# Heavy metal tolerance factor 1 (hmt-1), Caenorhabditis elegans

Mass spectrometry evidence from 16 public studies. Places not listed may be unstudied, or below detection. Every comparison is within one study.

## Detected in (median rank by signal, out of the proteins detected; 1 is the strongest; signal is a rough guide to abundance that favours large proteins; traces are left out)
  intestine [no. 950 of 2100 (1 study)]
  young adult [no. 1500 of 5400 (1 study)]
  whole animal [no. 1900 of 5500 (2 studies, 1700 to 2200)]
  L4 larva [no. 2100 of 6000 (1 study)]
  whole organism [no. 2300 of 4500 (3 studies, 2200 to 2500)]
  whole body [no. 2600 of 5200 (6 studies, 2200 to 3000)]

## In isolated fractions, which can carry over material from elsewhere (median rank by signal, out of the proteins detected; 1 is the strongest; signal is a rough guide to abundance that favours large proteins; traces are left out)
  L4 larva, mitochondria [no. 770 of 5900 (1 study)]
  whole animal, polysomes [no. 780 of 2900 (1 study)]

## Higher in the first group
  adult day 5 vs adult day 1 — single whole adult Caenorhabditis elegans worms — 1.6-fold (n=11)

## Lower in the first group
  UV-B (60 mJ/cm2, 6 h) vs mock treatment — whole L1 larvae of Caenorhabditis elegans lin-52(n771) mutants — 1.6-fold (n=5)

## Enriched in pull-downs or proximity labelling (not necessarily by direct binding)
  mitoUFD pull-down vs mitoGFP control pull-down — GFP-Trap pull-downs from mitochondrial fractions of Caenorhabditis elegans day 1 adults — quantified only in mitoUFD bait (n=4)

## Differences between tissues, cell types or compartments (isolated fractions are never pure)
  gonad vs intestine, tissue pooled from five worms — Caenorhabditis elegans — 45-fold lower (n=4)
  gonad vs intestine — Caenorhabditis elegans — 22-fold lower (n=3)